LOC_Os11g08100, Aspartic proteinase Asp1, Oryza sativa

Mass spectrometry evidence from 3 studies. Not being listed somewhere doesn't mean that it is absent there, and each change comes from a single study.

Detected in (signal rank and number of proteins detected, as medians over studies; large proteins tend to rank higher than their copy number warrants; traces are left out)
- leaf (Oryza sativa with Magnaporthe oryzae): #810 of 2300 (1 study)
- leaf: #1900 of 4500 (2 studies, 1900 to 2000)
- shoot (Oryza sativa with Rhizoctonia solani): #2100 of 4300 (1 study)
- shoot: #2100 of 4300 (1 study)